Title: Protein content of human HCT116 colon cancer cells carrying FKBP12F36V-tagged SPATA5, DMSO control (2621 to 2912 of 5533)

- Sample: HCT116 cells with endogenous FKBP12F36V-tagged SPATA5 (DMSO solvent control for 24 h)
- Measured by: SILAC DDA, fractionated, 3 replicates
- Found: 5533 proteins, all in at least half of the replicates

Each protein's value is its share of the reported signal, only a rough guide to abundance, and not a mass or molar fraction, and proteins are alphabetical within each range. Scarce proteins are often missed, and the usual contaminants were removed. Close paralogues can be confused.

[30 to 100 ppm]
ARHGAP18 (Rho GTPase-activating protein 18) [Q8N392]; CELF1 (CUGBP Elav-like family member 1) [Q92879]; DDX49 (Probable ATP-dependent RNA helicase DDX49) [Q9Y6V7]; HSPA12A (Heat shock 70 kDa protein 12A) [O43301]; MRPS30 (Large ribosomal subunit protein mL65) [Q9NP92]; PIH1D1 (PIH1 domain-containing protein 1) [Q9NWS0]; PPP2CA (Serine/threonine-protein phosphatase 2A catalytic subunit alpha isoform) [P67775]; RPIA (Ribose-5-phosphate isomerase) [P49247]; SMN1 (Survival motor neuron protein) [Q16637]; UBL5 (Ubiquitin-like protein 5) [Q9BZL1].

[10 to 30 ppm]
ABT1 (Activator of basal transcription 1) [Q9ULW3]; ACSL4 (Long-chain-fatty-acid--CoA ligase 4) [O60488]; ACTR1B (Beta-centractin) [P42025]; ACTR8 (Actin-related protein 8) [Q9H981]; ADD1 (Alpha-adducin) [P35611]; ADI1 (Acireductone dioxygenase) [Q9BV57]; ADO (2-aminoethanethiol dioxygenase) [Q96SZ5]; AFDN (Afadin) [P55196]; AKT1S1 (Proline-rich AKT1 substrate 1) [Q96B36]; ALG1 (Chitobiosyldiphosphodolichol beta-mannosyltransferase) [Q9BT22].
ALKBH5 (RNA demethylase ALKBH5) [Q6P6C2]; AP1M1 (AP-1 complex subunit mu-1) [Q9BXS5]; AP3M1 (AP-3 complex subunit mu-1) [Q9Y2T2]; ARHGAP12 (Rho GTPase-activating protein 12) [Q1RLN5]; ARHGAP17 (Rho GTPase-activating protein 17) [Q68EM7]; ARL6IP5 (PRA1 family protein 3) [O75915]; ARPC2 (Actin-related protein 2/3 complex subunit 2) [O15144]; ARPC5L (Actin-related protein 2/3 complex subunit 5-like protein) [Q9BPX5]; ASAH1 (Acid ceramidase) [Q13510]; ASCC1 (Activating signal cointegrator 1 complex subunit 1) [Q8N9N2].
ASCC2 (Activating signal cointegrator 1 complex subunit 2) [Q9H1I8]; ATOX1 (Copper transport protein ATOX1) [O00244]; ATP13A1 (Endoplasmic reticulum transmembrane helix translocase) [Q9HD20]; ATP2B1 (Plasma membrane calcium-transporting ATPase 1) [P20020]; ATP6AP2 (Renin receptor) [O75787]; ATP6V1F (V-type proton ATPase subunit F) [Q16864]; BMI1 (Polycomb complex protein BMI-1) [P35226]; BRK1 (Protein BRICK1) [Q8WUW1]; BROX (BRO1 domain-containing protein BROX) [Q5VW32]; C11orf54 (Ester hydrolase C11orf54) [Q9H0W9].
C19orf25 (UPF0449 protein C19orf25) [Q9UFG5]; CASK (Peripheral plasma membrane protein CASK) [O14936]; CD59 (CD59 glycoprotein) [P13987]; CDC27 (Cell division cycle protein 27 homolog) [P30260]; CDC34 (Ubiquitin-conjugating enzyme E2 R1) [P49427]; CDK5 (Cyclin-dependent kinase 5) [Q00535]; CDK5RAP1 (Mitochondrial tRNA methylthiotransferase CDK5RAP1) [Q96SZ6]; CFAP298 (Cilia- and flagella-associated protein 298) [P57076]; CHMP2A (Charged multivesicular body protein 2a) [O43633]; CLASP1 (CLIP-associating protein 1) [Q7Z460].
CLIP2 (CAP-Gly domain-containing linker protein 2) [Q9UDT6]; CLMN (Calmin) [Q96JQ2]; CMC1 (COX assembly mitochondrial protein homolog) [Q7Z7K0]; CNBP (CCHC-type zinc finger nucleic acid binding protein) [P62633]; CNOT3 (CCR4-NOT transcription complex subunit 3) [O75175]; COA3 (Cytochrome c oxidase assembly factor 3 homolog, mitochondrial) [Q9Y2R0]; COG2 (Conserved oligomeric Golgi complex subunit 2) [Q14746]; COL6A1 (Collagen alpha-1(VI) chain) [P12109]; COMMD8 (COMM domain-containing protein 8) [Q9NX08]; CRYZL1 (Quinone oxidoreductase-like protein 1) [O95825].
CTCF (Transcriptional repressor CTCF) [P49711]; CTH (Cystathionine gamma-lyase) [P32929]; CTSA (Lysosomal protective protein) [P10619]; CUL4A (Cullin-4A) [Q13619]; CUTC (Copper homeostasis protein cutC homolog) [Q9NTM9]; CWC22 (Pre-mRNA-splicing factor CWC22 homolog) [Q9HCG8]; CXADR (Coxsackievirus and adenovirus receptor) [P78310]; DCTN3 (Dynactin subunit 3) [O75935]; DCTN4 (Dynactin subunit 4) [Q9UJW0]; DCUN1D1 (DCN1-like protein 1) [Q96GG9].
DDAH1 (N(G),N(G)-dimethylarginine dimethylaminohydrolase 1) [O94760]; DEF6 (Differentially expressed in FDCP 6 homolog) [Q9H4E7]; DERL1 (Derlin-1) [Q9BUN8]; DIMT1 (Dimethyladenosine transferase) [Q9UNQ2]; DPY30 (Protein dpy-30 homolog) [Q9C005]; DUS1L (tRNA-dihydrouridine(16/17) synthase [NAD(P)(+)]-like) [Q6P1R4]; DUS3L (tRNA-dihydrouridine(47) synthase [NAD(P)(+)]-like) [Q96G46]; DVL2 (Segment polarity protein dishevelled homolog DVL-2) [O14641]; DYNC1LI2 (Cytoplasmic dynein 1 light intermediate chain 2) [O43237]; EARS2 (Nondiscriminating glutamyl-tRNA synthetase EARS2, mitochondrial) [Q5JPH6].
EIF1AD (Probable RNA-binding protein EIF1AD) [Q8N9N8]; EIF2B3 (Translation initiation factor eIF2B subunit gamma) [Q9NR50]; EIF2B4 (Translation initiation factor eIF2B subunit delta) [Q9UI10]; EIF2B5 (Translation initiation factor eIF2B subunit epsilon) [Q13144]; EIF4G3 (Eukaryotic translation initiation factor 4 gamma 3) [A0A0U1RQK7]; EMC8 (ER membrane protein complex subunit 8) [O43402]; ENDOD1 (Endonuclease domain-containing 1 protein) [O94919]; EPS15 (Epidermal growth factor receptor substrate 15) [P42566]; EPS8 (Epidermal growth factor receptor kinase substrate 8) [Q12929]; ERCC6L (DNA excision repair protein ERCC-6-like) [Q2NKX8].
ERGIC1 (Endoplasmic reticulum-Golgi intermediate compartment protein 1) [Q969X5]; ESPN (Espin) [B1AK53]; EXOSC1 (Exosome complex component CSL4) [Q9Y3B2]; EXOSC5 (Exosome complex component RRP46) [Q9NQT4]; FAF1 (FAS-associated factor 1) [Q9UNN5]; FAM114A2 (Protein FAM114A2) [Q9NRY5]; FAM98A (Protein FAM98A) [Q8NCA5]; FBXO22 (F-box only protein 22) [Q8NEZ5]; FKBP15 (FK506-binding protein 15) [Q5T1M5]; FOCAD (Focadhesin) [Q5VW36].
FOXK2 (Forkhead box protein K2) [Q01167]; FUCA1 (Tissue alpha-L-fucosidase) [P04066]; FXN (Frataxin, mitochondrial) [Q16595]; GAK (Cyclin-G-associated kinase) [O14976]; GATC (Glutamyl-tRNA(Gln) amidotransferase subunit C, mitochondrial) [O43716]; GGA3 (ADP-ribosylation factor-binding protein GGA3) [Q9NZ52]; GLMN (Glomulin) [Q92990]; GLRX (Glutaredoxin-1) [P35754]; GLUL (Glutamine synthetase) [P15104]; GM2A (Ganglioside GM2 activator) [P17900].
GNG10 (Guanine nucleotide-binding protein G(I)/G(S)/G(O) subunit gamma-10) [P50151]; GOLGA4 (Golgin subfamily A member 4) [Q13439]; GSK3A (Glycogen synthase kinase-3 alpha) [P49840]; GTF3C1 (General transcription factor 3C polypeptide 1) [Q12789]; GTF3C2 (General transcription factor 3C polypeptide 2) [Q8WUA4]; GTPBP10 (GTP-binding protein 10) [A4D1E9]; GYS1 (Glycogen [starch] synthase, muscle) [P13807]; H0YC42 (Tumor protein D52); HAGH (Hydroxyacylglutathione hydrolase, mitochondrial) [Q16775]; HLTF (Helicase-like transcription factor) [Q14527].
HPF1 (Histone PARylation factor 1) [Q9NWY4]; HS1BP3 (HCLS1-binding protein 3) [Q53T59]; HTATIP2 (Protein HTATIP2) [Q9BUP3]; IFITM3 (Interferon-induced transmembrane protein 3) [Q01628]; IKBIP (Inhibitor of nuclear factor kappa-B kinase-interacting protein) [Q70UQ0]; INTS1 (Integrator complex subunit 1) [Q8N201]; INTS4 (Integrator complex subunit 4) [Q96HW7]; IPO11 (Importin-11) [Q9UI26]; IREB2 (Iron-responsive element-binding protein 2) [P48200]; IRF2BP1 (Interferon regulatory factor 2-binding protein 1) [Q8IU81].
IRF2BP2 (Interferon regulatory factor 2-binding protein 2) [Q7Z5L9]; IRS1 (Insulin receptor substrate 1) [P35568]; ISY1 (Pre-mRNA-splicing factor ISY1 homolog) [Q9ULR0]; ITGAV (Integrin alpha-V) [P06756]; IWS1 (Protein IWS1 homolog) [Q96ST2]; K7EQZ3 (Kunitz-type protease inhibitor 2); KAZN (Kazrin) [Q674X7]; KIF2C (Kinesin-like protein KIF2C) [Q99661]; KRAS (GTPase KRas) [P01116]; LAMP2 (Lysosome-associated membrane glycoprotein 2) [P13473].
LARP7 (La-related protein 7) [Q4G0J3]; LDLR (Low-density lipoprotein receptor) [P01130]; LEO1 (RNA polymerase-associated protein LEO1) [Q8WVC0]; LGMN (Legumain) [Q99538]; LHPP (Phospholysine phosphohistidine inorganic pyrophosphate phosphatase) [Q9H008]; LSS (Lanosterol synthase) [P48449]; LZIC (Protein LZIC) [Q8WZA0]; LZTFL1 (Leucine zipper transcription factor-like protein 1) [Q9NQ48]; MAGI1 (Membrane-associated guanylate kinase, WW and PDZ domain-containing protein 1) [Q96QZ7]; MAN2B1 (Lysosomal alpha-mannosidase) [O00754].
MAP1LC3B/MAP1LC3B2/MAP1LC3A (Microtubule-associated protein 1 light chain 3 beta) [Q9GZQ8]; MAP2K3 (Dual specificity mitogen-activated protein kinase kinase 3) [P46734]; MAPK3 (Mitogen-activated protein kinase 3) [P27361]; MBD3 (Methyl-CpG-binding domain protein 3) [O95983]; MCU (Calcium uniporter protein, mitochondrial) [Q8NE86]; MED12 (Mediator of RNA polymerase II transcription subunit 12) [Q93074]; MLF2 (Myeloid leukemia factor 2) [Q15773]; MRPL32 (Large ribosomal subunit protein bL32m) [Q9BYC8]; MRPL48 (Large ribosomal subunit protein mL48) [Q96GC5]; MRPS24 (Small ribosomal subunit protein uS3m) [Q96EL2].
MRPS33 (Small ribosomal subunit protein mS33) [Q9Y291]; MT-ATP8 (ATP synthase F(0) complex subunit 8) [P03928]; MT-CO3 (Cytochrome c oxidase subunit 3) [P00414]; MXRA7 (Matrix-remodeling-associated protein 7) [P84157]; MYL1/MYL3 (Myosin light chain 1/3, skeletal muscle isoform) [P05976]; NCBP2 (Nuclear cap-binding protein subunit 2) [P52298]; NCDN (Neurochondrin) [Q9UBB6]; NCSTN (Nicastrin) [Q92542]; NDUFAF3 (NADH dehydrogenase [ubiquinone] 1 alpha subcomplex assembly factor 3) [Q9BU61]; NDUFB1 (NADH dehydrogenase [ubiquinone] 1 beta subcomplex subunit 1) [O75438].
NDUFB3 (NADH dehydrogenase [ubiquinone] 1 beta subcomplex subunit 3) [O43676]; NDUFS4 (NADH dehydrogenase [ubiquinone] iron-sulfur protein 4, mitochondrial) [O43181]; NECTIN2 (Nectin-2) [Q92692]; NME3 (Nucleoside diphosphate kinase 3) [Q13232]; NOL11 (Nucleolar protein 11) [Q9H8H0]; NOL3 (Nucleolar protein 3) [O60936]; NOM1 (Nucleolar MIF4G domain-containing protein 1) [Q5C9Z4]; NOP9 (Nucleolar protein 9) [Q86U38]; NR2C2AP (Nuclear receptor 2C2-associated protein) [Q86WQ0]; NUDCD3 (NudC domain-containing protein 3) [Q8IVD9].
PALS2 (Protein PALS2) [Q9NZW5]; PAXX (Protein PAXX) [Q9BUH6]; PBRM1 (Protein polybromo-1) [Q86U86]; PDCD4 (Programmed cell death protein 4) [Q53EL6]; PDPR (Pyruvate dehydrogenase phosphatase regulatory subunit, mitochondrial) [Q8NCN5]; PEA15 (Astrocytic phosphoprotein PEA-15) [Q15121]; PI4K2A (Phosphatidylinositol 4-kinase type 2-alpha) [Q9BTU6]; PIK3C2A (Phosphatidylinositol 4-phosphate 3-kinase C2 domain-containing subunit alpha) [O00443]; PIN4 (Peptidyl-prolyl cis-trans isomerase NIMA-interacting 4) [Q9Y237]; PINX1 (PIN2/TERF1-interacting telomerase inhibitor 1) [Q96BK5].
PNO1 (RNA-binding protein PNO1) [Q9NRX1]; POFUT1 (GDP-fucose protein O-fucosyltransferase 1) [Q9H488]; POLR2J/POLR2J3/POLR2J2 (DNA-directed RNA polymerase II subunit RPB11-a) [P52435]; POLR2L (DNA-directed RNA polymerases I, II, and III subunit RPABC5) [P62875]; PON2 (Serum paraoxonase/arylesterase 2) [Q15165]; PPHLN1 (Periphilin-1) [Q8NEY8]; PPP2R5E (Serine/threonine-protein phosphatase 2A 56 kDa regulatory subunit epsilon isoform) [Q16537]; PPP4C (Serine/threonine-protein phosphatase 4 catalytic subunit) [P60510]; PPT1 (Palmitoyl-protein thioesterase 1) [P50897]; PPWD1 (Peptidylprolyl isomerase domain and WD repeat-containing protein 1) [Q96BP3].
PRCP (Lysosomal Pro-X carboxypeptidase) [P42785]; PRKAA1 (5'-AMP-activated protein kinase catalytic subunit alpha-1) [Q13131]; PRMT3 (Protein arginine N-methyltransferase 3) [O60678]; PROCR (Endothelial protein C receptor) [Q9UNN8]; PRORP (Mitochondrial ribonuclease P catalytic subunit) [O15091]; PRPF38B (Pre-mRNA-splicing factor 38B) [Q5VTL8]; PRPSAP1 (Phosphoribosyl pyrophosphate synthase-associated protein 1) [Q14558]; PSME3IP1 (PSME3-interacting protein) [Q9GZU8]; PSME4 (Proteasome activator complex subunit 4) [Q14997]; PTPN6 (Tyrosine-protein phosphatase non-receptor type 6) [P29350].
QTRT1 (Queuine tRNA-ribosyltransferase catalytic subunit 1) [Q9BXR0]; RAB13 (Ras-related protein Rab-13) [P51153]; RAB3GAP2 (Rab3 GTPase-activating protein non-catalytic subunit) [Q9H2M9]; RAB9A (Ras-related protein Rab-9A) [P51151]; RABGGTA (Geranylgeranyl transferase type-2 subunit alpha) [Q92696]; RAD21 (Double-strand-break repair protein rad21 homolog) [O60216]; RAI14 (Ankycorbin) [Q9P0K7]; RBM27 (RNA-binding protein 27) [Q9P2N5]; RECQL (ATP-dependent DNA helicase Q1) [P46063]; RER1 (Protein RER1) [O15258].
REXO4 (RNA exonuclease 4) [Q9GZR2]; RHEB (GTP-binding protein Rheb) [Q15382]; RHOC (Rho-related GTP-binding protein RhoC) [P08134]; RINT1 (RAD50-interacting protein 1) [Q6NUQ1]; RNF214 (RING finger protein 214) [Q8ND24]; ROCK1 (Rho-associated protein kinase 1) [Q13464]; RPP25L (Ribonuclease P protein subunit p25-like protein) [Q8N5L8]; RPP30 (Ribonuclease P protein subunit p30) [P78346]; RRM2B (Ribonucleoside-diphosphate reductase subunit M2 B) [Q7LG56]; SCAF1 (Splicing factor, arginine/serine-rich 19) [Q9H7N4].
SCARB1 (Scavenger receptor class B member 1) [Q8WTV0]; SCD5 (Stearoyl-CoA desaturase 5) [Q86SK9]; SCO2 (Protein SCO2 homolog, mitochondrial) [O43819]; SCPEP1 (Retinoid-inducible serine carboxypeptidase) [Q9HB40]; SDC4 (Syndecan-4) [P31431]; SDCBP (Syntenin-1) [O00560]; SEC24A (Protein transport protein Sec24A) [O95486]; SEPTIN8 (Septin-8) [Q92599]; SERF2 (Small EDRK-rich factor 2) [P84101]; SETD3 (Actin-histidine N-methyltransferase) [Q86TU7].
SFSWAP (Splicing factor, suppressor of white-apricot homolog) [Q12872]; SH3GLB1 (Endophilin-B1) [Q9Y371]; SH3PXD2B (SH3 and PX domain-containing protein 2B) [A1X283]; SLC29A1 (Equilibrative nucleoside transporter 1) [Q99808]; SLC38A2 (Sodium-coupled neutral amino acid symporter 2) [Q96QD8]; SMAD2 (Mothers against decapentaplegic homolog 2) [Q15796]; SNAPIN (SNARE-associated protein Snapin) [O95295]; SNX27 (Sorting nexin-27) [Q96L92]; SOAT1 (Sterol O-acyltransferase 1) [P35610]; SPAG9 (C-Jun-amino-terminal kinase-interacting protein 4) [O60271].
SPIN1 (Spindlin-1) [Q9Y657]; SPINT2 (Kunitz-type protease inhibitor 2) [O43291]; SPTLC2 (Serine palmitoyltransferase 2) [O15270]; SRBD1 (S1 RNA-binding domain-containing protein 1) [Q8N5C6]; SSR3 (Translocon-associated protein subunit gamma) [Q9UNL2]; ST14 (Suppressor of tumorigenicity 14 protein) [Q9Y5Y6]; STAMBP (STAM-binding protein) [O95630]; STAT3 (Signal transducer and activator of transcription 3) [P40763]; STIM1 (Stromal interaction molecule 1) [Q13586]; STK10 (Serine/threonine-protein kinase 10) [O94804].
STX3 (Syntaxin-3) [Q13277]; SUPT4H1 (Transcription elongation factor SPT4) [P63272]; TATDN1 (Deoxyribonuclease TATDN1) [Q6P1N9]; TAX1BP3 (Tax1-binding protein 3) [O14907]; TBC1D10B (TBC1 domain family member 10B) [Q4KMP7]; TFCP2 (Alpha-globin transcription factor CP2) [Q12800]; TGM2 (Protein-glutamine gamma-glutamyltransferase 2) [P21980]; TIMELESS (Protein timeless homolog) [Q9UNS1]; TMEM165 (Putative divalent cation/proton antiporter TMEM165) [Q9HC07]; TMEM33 (Transmembrane protein 33) [P57088].
TMSB15B/TMSB15A (Thymosin beta-15B) [P0CG35]; TRIP13 (Pachytene checkpoint protein 2 homolog) [Q15645]; TRNT1 (CCA tRNA nucleotidyltransferase 1, mitochondrial) [Q96Q11]; TSPYL1 (Testis-specific Y-encoded-like protein 1) [Q9H0U9]; TTC19 (Tetratricopeptide repeat protein 19, mitochondrial) [Q6DKK2]; TTC9C (Tetratricopeptide repeat protein 9C) [Q8N5M4]; UBQLN2 (Ubiquilin-2) [Q9UHD9]; UBR5 (E3 ubiquitin-protein ligase UBR5) [O95071]; URB2 (Unhealthy ribosome biogenesis protein 2 homolog) [Q14146]; USP8 (Ubiquitin carboxyl-terminal hydrolase 8) [P40818].
UTP11 (Probable U3 small nucleolar RNA-associated protein 11) [Q9Y3A2]; VAV2 (Guanine nucleotide exchange factor VAV2) [P52735]; VIRMA (Protein virilizer homolog) [Q69YN4]; WAPL (Wings apart-like protein homolog) [Q7Z5K2]; WDHD1 (WD repeat and HMG-box DNA-binding protein 1) [O75717]; XPC (DNA repair protein complementing XP-C cells) [Q01831]; XPO7 (Exportin-7) [Q9UIA9]; ZC3H18 (Zinc finger CCCH domain-containing protein 18) [Q86VM9]; ZC3H4 (Zinc finger CCCH domain-containing protein 4) [Q9UPT8]; ZFP91 (E3 ubiquitin-protein ligase ZFP91) [Q96JP5].
ZNF516 (Zinc finger protein 516) [Q92618]; ZNG1A/ZNG1B/ZNG1F/… (Zinc-regulated GTPase metalloprotein activator 1A) [Q9BRT8].